# MHF15.12 (Ribosome biogenesis protein NSA2 homolog), Arabidopsis thaliana

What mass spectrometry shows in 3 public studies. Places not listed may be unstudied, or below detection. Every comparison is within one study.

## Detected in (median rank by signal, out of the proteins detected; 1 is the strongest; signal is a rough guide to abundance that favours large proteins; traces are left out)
- mature pollen  #2300 of 3700 (1 study)

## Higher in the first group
- imbibed (48 h) vs after-ripened seeds, monosomal fraction, in seeds of Arabidopsis thaliana accession Col-0: quantified only in Col IM mono (n=3)

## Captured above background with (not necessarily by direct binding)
- SPL-GFP anti-GFP pull-down vs input, in anti-GFP pull-downs from nuclear extracts of induced inflorescences of Arabidopsis thaliana pSPL:SPL-GFP pAP1:AP1-GR ap1 cal plants at 9 days after induction vs nuclear extracts of induced inflorescences of Arabidopsis thaliana pSPL:SPL-GFP pAP1:AP1-GR ap1 cal plants at 9 days after induction: 5.6× (n=4)